# GalCer 18:1;O2/24:0

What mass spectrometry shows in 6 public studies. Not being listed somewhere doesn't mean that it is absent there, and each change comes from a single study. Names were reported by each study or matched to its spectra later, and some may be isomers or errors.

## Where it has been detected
* brain (Mus musculus)  3 studies
* dried blood spots (Homo sapiens)  1 study
* blood serum (Homo sapiens)  1 study
* liver (Homo sapiens)  1 study
* blood plasma (Homo sapiens)  1 study
* urine (Homo sapiens)  1 study
* HEK293 cells (Homo sapiens)  1 study
* cortical neurons (Mus musculus)  1 study
* hippocampus (Mus musculus)  1 study
* isocortex (Mus musculus)  1 study

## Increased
* human HEK293 cells; GBA1 L444P variant vs wild type: 1.7-fold (n=14)

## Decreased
* serum from older men; diabetes vs non-diabetic controls: 2.1-fold (n=5)